## ABC-type transporter ATP-binding protein EcsA (ecsA) in Bacillus subtilis

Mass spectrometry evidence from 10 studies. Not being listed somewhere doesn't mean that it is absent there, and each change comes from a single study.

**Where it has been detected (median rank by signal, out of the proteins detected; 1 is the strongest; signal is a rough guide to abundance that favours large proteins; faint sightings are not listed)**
* cultured cells	#830 of 1700 (7 studies, 520 to 1100)
* pellicle biofilm	#1100 of 2500 (1 study)
* spores	#860 of 1500 (2 studies, 810 to 900)

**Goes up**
* 75 g/L surfactin (10 min) vs untreated — Bacillus subtilis strain 168 (KM0) cells grown in mineral salt medium — 1.5× (n=3)
* 3% ethanol (60 min) vs untreated — Bacillus subtilis PY79 wild-type cells — 1.8× (n=3)
* 3% ethanol (60 min) vs untreated, in stressosome deletion strain — Bacillus subtilis PY79 cells with clean deletion of rsbRA-rsbS and all other stressosome components — 1.8× (n=3)
* 32 h vs 8 h of biofilm growth — pellicle biofilm of Bacillus subtilis NCIB 3610 — 1.7× (n=3)